== Cricetulus griseus H671_7g18832 Hematological and neurological expressed 1 protein ==

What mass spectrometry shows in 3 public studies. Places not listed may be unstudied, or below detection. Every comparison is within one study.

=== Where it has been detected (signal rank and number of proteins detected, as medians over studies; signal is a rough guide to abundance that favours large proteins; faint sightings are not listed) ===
  CHO-K1 cells	rank 320 of 820 (2 studies, 180 to 450)
  CHO cells	rank 520 of 1100 (1 study)

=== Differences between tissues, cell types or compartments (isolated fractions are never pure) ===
  Cricetulus griseus CHO-K1 cells | small extracellular vesicles vs soluble host cell protein, late death phase | quantified only in HCP late death (n=2)